Trypanosoma brucei symplekin (Tb927.8.7490)

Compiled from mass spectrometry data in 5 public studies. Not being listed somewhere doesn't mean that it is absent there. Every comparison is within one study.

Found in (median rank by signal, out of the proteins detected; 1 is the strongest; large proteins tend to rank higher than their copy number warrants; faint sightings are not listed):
  bloodstream form: #1100 of 3900 (1 study)
  cultured cells: #1400 of 3600 (3 studies, 1100 to 1400)

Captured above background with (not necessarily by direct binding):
  streptavidin pull-downs from soluble fraction of Trypanosoma brucei procyclic cells | Y14-TurboID pull-down vs parental control | quantified only in Y14 (n=2)